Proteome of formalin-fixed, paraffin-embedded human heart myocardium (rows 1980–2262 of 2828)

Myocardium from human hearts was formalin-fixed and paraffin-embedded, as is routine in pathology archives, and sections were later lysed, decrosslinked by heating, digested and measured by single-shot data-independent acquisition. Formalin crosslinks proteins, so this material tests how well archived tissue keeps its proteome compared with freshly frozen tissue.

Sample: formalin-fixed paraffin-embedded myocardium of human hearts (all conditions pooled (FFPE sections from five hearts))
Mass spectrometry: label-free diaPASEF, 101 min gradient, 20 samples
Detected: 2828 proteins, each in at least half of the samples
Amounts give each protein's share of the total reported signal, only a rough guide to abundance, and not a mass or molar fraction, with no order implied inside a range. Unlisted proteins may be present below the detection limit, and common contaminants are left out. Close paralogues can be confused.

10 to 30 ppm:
gene	description
AAAS	Aladin
ABCB10	ATP-binding cassette sub-family B member 10, mitochondrial
ABCD3	ATP-binding cassette sub-family D member 3
ABI3BP	Target of Nesh-SH3
ACAD11	Acyl-CoA dehydrogenase family member 11
ACSF3	Malonate--CoA ligase ACSF3, mitochondrial
ACSS3	Acyl-CoA synthetase short-chain family member 3, mitochondrial
ACTL6A	Actin-like protein 6A
ADIRF	Adipogenesis regulatory factor
AIMP1	Aminoacyl tRNA synthase complex-interacting multifunctional protein 1
AIMP2	Aminoacyl tRNA synthase complex-interacting multifunctional protein 2
AIP	AH receptor-interacting protein
AKAP12	A-kinase anchor protein 12
ALYREF	THO complex subunit 4
AP2A2	AP-2 complex subunit alpha-2
ARMC10	Armadillo repeat-containing protein 10
ARMCX1	Armadillo repeat-containing X-linked protein 1
ASL	Argininosuccinate lyase
ASMTL	Probable bifunctional dTTP/UTP pyrophosphatase/methyltransferase protein
ASPH	Aspartyl/asparaginyl beta-hydroxylase
ATG3	Ubiquitin-like-conjugating enzyme ATG3
ATP1B3	Sodium/potassium-transporting ATPase subunit beta-3
ATP6V0D1	V-type proton ATPase subunit d 1
ATP6V1D	V-type proton ATPase subunit D
BPNT1	3'(2'),5'-bisphosphate nucleotidase 1
BUB3	Mitotic checkpoint protein BUB3
CAB39	Calcium-binding protein 39
CACYBP	Calcyclin-binding protein
CALCOCO1	Calcium-binding and coiled-coil domain-containing protein 1
CAMK2A	Calcium/calmodulin-dependent protein kinase type II subunit alpha
CARS1	Cysteine--tRNA ligase, cytoplasmic
CCAR2	Cell cycle and apoptosis regulator protein 2
CCDC43	Coiled-coil domain-containing protein 43
CD81	CD81 antigen
CDH5	Cadherin-5
CFAP20	Cilia- and flagella-associated protein 20
CHDH	Choline dehydrogenase, mitochondrial
CISD2	CDGSH iron-sulfur domain-containing protein 2
CLYBL	Citramalyl-CoA lyase, mitochondrial
CMC2	COX assembly mitochondrial protein 2 homolog
COL12A1	Collagen alpha-1(XII) chain
COMMD2	COMM domain-containing protein 2
COPS8	COP9 signalosome complex subunit 8
COQ10B	Coenzyme Q-binding protein COQ10 homolog B, mitochondrial
CORO1B	Coronin-1B
CORO1C	Coronin-1C
CRADD	Death domain-containing protein CRADD
CTBP1	C-terminal-binding protein 1
CTNND1	Catenin delta-1
DCAF6	DDB1- and CUL4-associated factor 6
DDRGK1	DDRGK domain-containing protein 1
DDX19A/DDX19B	ATP-dependent RNA helicase DDX19A
DHRS11	Dehydrogenase/reductase SDR family member 11
DMTN	Dematin
DNAJB1	DnaJ homolog subfamily B member 1
DNAJB11	DnaJ homolog subfamily B member 11
DPP9	Dipeptidyl peptidase 9
DRG2	Developmentally-regulated GTP-binding protein 2
DUT	Deoxyuridine 5'-triphosphate nucleotidohydrolase, mitochondrial
DYNC1I1	Cytoplasmic dynein 1 intermediate chain 1
ECSIT	Evolutionarily conserved signaling intermediate in Toll pathway, mitochondrial
EDF1	Endothelial differentiation-related factor 1
EEF1E1	Eukaryotic translation elongation factor 1 epsilon-1
EEFSEC	Selenocysteine-specific elongation factor
EFTUD2	116 kDa U5 small nuclear ribonucleoprotein component
EIF2S2	Eukaryotic translation initiation factor 2 subunit 2
EIF4E	Eukaryotic translation initiation factor 4E
EIF5B	Eukaryotic translation initiation factor 5B
EMC7	Endoplasmic reticulum membrane protein complex subunit 7
EMILIN3	EMILIN-3
ENOPH1	Enolase-phosphatase E1
EPM2A	Laforin
EPM2AIP1	EPM2A-interacting protein 1
EPS15L1	Epidermal growth factor receptor substrate 15-like 1
ERLIN2	Erlin-2
ERO1A	ERO1-like protein alpha
ESYT2	Extended synaptotagmin-2
ETFRF1	Electron transfer flavoprotein regulatory factor 1
FARSA	Phenylalanine--tRNA ligase alpha subunit
FBL	rRNA 2'-O-methyltransferase fibrillarin
FDXR	NADPH:adrenodoxin oxidoreductase, mitochondrial
FHOD3	FH1/FH2 domain-containing protein 3
FKBP5	Peptidyl-prolyl cis-trans isomerase FKBP5
FKBP8	Peptidyl-prolyl cis-trans isomerase FKBP8
FKBP9	Peptidyl-prolyl cis-trans isomerase FKBP9
FMOD	Fibromodulin
FUBP3	Far upstream element-binding protein 3
FUCA1	Tissue alpha-L-fucosidase
G3BP1	Ras GTPase-activating protein-binding protein 1
GBP1	Guanylate-binding protein 1
GCA	Grancalcin
GCN1	Stalled ribosome sensor GCN1
GGCT	Gamma-glutamylcyclotransferase
GGT5	Glutathione hydrolase 5 proenzyme
GLG1	Golgi apparatus protein 1
GM2A	Ganglioside GM2 activator
GMPPB	Mannose-1-phosphate guanylyltransferase catalytic subunit beta
GNG12	Guanine nucleotide-binding protein G(I)/G(S)/G(O) subunit gamma-12
GOLGA3	Golgin subfamily A member 3
GPAT3	Glycerol-3-phosphate acyltransferase 3
GSK3A	Glycogen synthase kinase-3 alpha
GSTZ1	Maleylacetoacetate isomerase
GUK1	Guanylate kinase
GUSB	Beta-glucuronidase
HAX1	HCLS1-associated protein X-1
HBG1	Hemoglobin subunit gamma-1
HDGFL3	Hepatoma-derived growth factor-related protein 3
HECTD1	E3 ubiquitin-protein ligase HECTD1
HMGN2	Non-histone chromosomal protein HMG-17
HNRNPUL1	Heterogeneous nuclear ribonucleoprotein U-like protein 1
HNRNPUL2	Heterogeneous nuclear ribonucleoprotein U-like protein 2
HPCAL1	Hippocalcin-like protein 1
HSCB	Iron-sulfur cluster co-chaperone protein HscB
HSPA12A	Heat shock 70 kDa protein 12A
HYI	Putative hydroxypyruvate isomerase
IDE	Insulin-degrading enzyme
IFITM3	Interferon-induced transmembrane protein 3
IGFBP7	Insulin-like growth factor-binding protein 7
IGHV3-30/IGHV3-30-5	Immunoglobulin heavy variable 3-30
IGKV4-1	Immunoglobulin kappa variable 4-1
IGLV3-25	Immunoglobulin lambda variable 3-25
IGLV8-61	Immunoglobulin lambda variable 8-61
IRGQ	Immunity-related GTPase family Q protein
ISCU	Iron-sulfur cluster assembly enzyme ISCU
ITM2B	Integral membrane protein 2B
KANK3	KN motif and ankyrin repeat domain-containing protein 3
KDSR	3-ketodihydrosphingosine reductase
KHDRBS1	KH domain-containing, RNA-binding, signal transduction-associated protein 1
KLC1	Kinesin light chain 1
KLHL31	Kelch-like protein 31
KPNA6	Importin subunit alpha-7
KRT18	Keratin, type I cytoskeletal 18
LCLAT1	Lysocardiolipin acyltransferase 1
LCMT1	Leucine carboxyl methyltransferase 1
LEMD2	LEM domain-containing protein 2
LGMN	Legumain
LMAN2L	VIP36-like protein
LNPK	Endoplasmic reticulum junction formation protein lunapark
LXN	Latexin
LZIC	Protein LZIC
MACF1	Microtubule-actin cross-linking factor 1, isoforms 1/2/3/4/5
MACROH2A2	Core histone macro-H2A.2
MAP2K3	Dual specificity mitogen-activated protein kinase kinase 3
MCTS1	Malignant T-cell-amplified sequence 1
MECP2	Methyl-CpG-binding protein 2
MEMO1	Protein MEMO1
MFN1	Mitofusin-1
MIEN1	Migration and invasion enhancer 1
MLF2	Myeloid leukemia factor 2
MMP9	Matrix metalloproteinase-9
MRI1	Methylthioribose-1-phosphate isomerase
MRPL1	Large ribosomal subunit protein uL1m
MRPL11	Large ribosomal subunit protein uL11m
MRPL14	Large ribosomal subunit protein uL14m
MRPL23	Large ribosomal subunit protein uL23m
MRPL3	Large ribosomal subunit protein uL3m
MRPL39	Large ribosomal subunit protein mL39
MRPL49	Large ribosomal subunit protein mL49
MRPS25	Small ribosomal subunit protein mS25
MRRF	Ribosome-recycling factor, mitochondrial
MTFR1L	Mitochondrial fission regulator 1-like
MTIF2	Translation initiation factor IF-2, mitochondrial
MTOR	Serine/threonine-protein kinase mTOR
MTUS2	Microtubule-associated tumor suppressor candidate 2
MYG1	MYG1 exonuclease
MYO18B	Unconventional myosin-XVIIIb
NAPG	Gamma-soluble NSF attachment protein
NARS2	Asparaginyl-tRNA synthetase
NCKAP1	Nck-associated protein 1
NEK9	Serine/threonine-protein kinase Nek9
NMNAT3	Nicotinamide/nicotinic acid mononucleotide adenylyltransferase 3
NNMT	Nicotinamide N-methyltransferase
NPEPL1	Probable aminopeptidase NPEPL1
NT5C	5'(3')-deoxyribonucleotidase, cytosolic type
NT5C1A	Cytosolic 5'-nucleotidase 1A
NUDT5	ADP-sugar pyrophosphatase
NUDT8	Mitochondrial coenzyme A diphosphatase NUDT8
NUMA1	Nuclear mitotic apparatus protein 1
NUP93	Nuclear pore complex protein Nup93
ODR4	Protein odr-4 homolog
OLFML1	Olfactomedin-like protein 1
P4HA1	Prolyl 4-hydroxylase subunit alpha-1
PABPN1	Polyadenylate-binding protein 2
PAIP1	Polyadenylate-binding protein-interacting protein 1
PCID2	PCI domain-containing protein 2
PDCD10	Programmed cell death protein 10
PDCD5	Programmed cell death protein 5
PDE12	2',5'-phosphodiesterase 12
PDK3	[Pyruvate dehydrogenase (acetyl-transferring)] kinase isozyme 3, mitochondrial
PFAS	Phosphoribosylformylglycinamidine synthase
PFDN2	Prefoldin subunit 2
PI4KA	Phosphatidylinositol 4-kinase alpha
PITHD1	PITH domain-containing protein 1
PNPLA8	Calcium-independent phospholipase A2-gamma
PPM1F	Protein phosphatase 1F
PPME1	Protein phosphatase methylesterase 1
PPP1CC	Serine/threonine-protein phosphatase PP1-gamma catalytic subunit
PPP1R12A	Protein phosphatase 1 regulatory subunit 12A
PRKRA	Interferon-inducible double-stranded RNA-dependent protein kinase activator A
PROS1	Vitamin K-dependent protein S
PRPF8	Pre-mRNA-processing-splicing factor 8
PSMB8	Proteasome subunit beta type-8
PSPC1	Paraspeckle component 1
PTGES3	Prostaglandin E synthase 3
PUF60	Poly(U)-binding-splicing factor PUF60
PXDN	Peroxidasin homolog
PYGL	Glycogen phosphorylase, liver form
QSOX1	Sulfhydryl oxidase 1
RAB3GAP2	Rab3 GTPase-activating protein non-catalytic subunit
RAB5C	Ras-related protein Rab-5C
RAB9B	Ras-related protein Rab-9B
RABGGTA	Geranylgeranyl transferase type-2 subunit alpha
RALY	RNA-binding protein Raly
RBM39	RNA-binding protein 39
RBM8A	RNA-binding protein 8A
RBP4	Retinol-binding protein 4
RBP7	Retinoid-binding protein 7
RBPMS2	RNA-binding protein with multiple splicing 2
RELA	Transcription factor p65
RFTN1	Raftlin
RGN	Regucalcin
RHOT1	Mitochondrial Rho GTPase 1
RPA1	Replication protein A 70 kDa DNA-binding subunit
RPA2	Replication protein A 32 kDa subunit
RPS6KA3	Ribosomal protein S6 kinase alpha-3
RRAGA	Ras-related GTP-binding protein A
S100A16	Protein S100-A16
SACM1L	Phosphatidylinositol-3-phosphatase SAC1
SCRN3	Secernin-3
SEC23IP	SEC23-interacting protein
SEC61A1	Protein transport protein Sec61 subunit alpha isoform 1
SEPTIN9	Septin-9
SF3B2	Splicing factor 3B subunit 2
SH3GLB2	Endophilin-B2
SHMT2	Serine hydroxymethyltransferase, mitochondrial
SLC12A7	Solute carrier family 12 member 7
SLC25A10	Mitochondrial dicarboxylate carrier
SLC30A9	Proton-coupled zinc antiporter SLC30A9, mitochondrial
SNAP29	Synaptosomal-associated protein 29
SNX5	Sorting nexin-5
SORBS3	Vinexin
SPAG9	C-Jun-amino-terminal kinase-interacting protein 4
SPARCL1	SPARC-like protein 1
SRM	Spermidine synthase
SRPRB	Signal recognition particle receptor subunit beta
SRPX	Sushi repeat-containing protein SRPX
SRRT	Serrate RNA effector molecule homolog
STAB1	Stabilin-1
STK24	Serine/threonine-protein kinase 24
STMN1	Stathmin
STRN	Striatin
STUB1	E3 ubiquitin-protein ligase CHIP
STX4	Syntaxin-4
STXBP1	Syntaxin-binding protein 1
SULT1A3/SULT1A4	Sulfotransferase 1A3
SURF1	Surfeit locus protein 1
SYNPO	Synaptopodin
TACC2	Transforming acidic coiled-coil-containing protein 2
TBC1D17	TBC1 domain family member 17
TES	Testin
THOP1	Thimet oligopeptidase
TMPO	Lamina-associated polypeptide 2, isoforms beta/gamma
TNC	Tenascin
TOMM40	Mitochondrial import receptor subunit TOM40 homolog
TOMM40L	Mitochondrial import receptor subunit TOM40B
TOP2B	DNA topoisomerase 2-beta
TRA2B	Transformer-2 protein homolog beta
TRIM28	Transcription intermediary factor 1-beta
TRIOBP	TRIO and F-actin-binding protein
TSNAX	Translin-associated protein X
TXN2	Thioredoxin, mitochondrial
UBA2	SUMO-activating enzyme subunit 2
UBA3	NEDD8-activating enzyme E1 catalytic subunit
UBE2O	(E3-independent) E2 ubiquitin-conjugating enzyme
UBE3A	Ubiquitin-protein ligase E3A
UGDH	UDP-glucose 6-dehydrogenase
VASP	Vasodilator-stimulated phosphoprotein
VPS26B	Vacuolar protein sorting-associated protein 26B
VWA1	von Willebrand factor A domain-containing protein 1
WNK1	Serine/threonine-protein kinase WNK1
YARS2	Tyrosine--tRNA ligase, mitochondrial
YES1	Tyrosine-protein kinase Yes
ZYX	Zyxin